# Trypanosoma cruzi Tc00.1047053506295.160, 3-methyl-2-oxobutanoate dehydrogenase (2-methylpropanoyl-transferring) [Q4DEQ0]

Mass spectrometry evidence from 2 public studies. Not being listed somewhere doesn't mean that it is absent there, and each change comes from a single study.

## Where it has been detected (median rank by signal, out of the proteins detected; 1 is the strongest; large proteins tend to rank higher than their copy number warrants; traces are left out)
* epimastigotes | #670 of 7500 (1 study)
* trypomastigotes | #990 of 3400 (1 study)
* cultured cells (Trypanosoma cruzi with Rattus norvegicus) | #1000 of 3100 (1 study)
* cultured cells | #1100 of 3200 (1 study)
* amastigotes | #1900 of 4700 (1 study)

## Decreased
* Trypanosoma cruzi CL Brener parasites | amastigote vs epimastigote stage | 4.1x (n=8)
* Trypanosoma cruzi Sylvio X10 cell culture-derived trypomastigotes from infected H9-C2 cardiomyocyte cultures vs Trypanosoma cruzi Sylvio X10 epimastigotes from axenic culture | cell-derived trypomastigotes vs epimastigotes | 1.8x (n=4)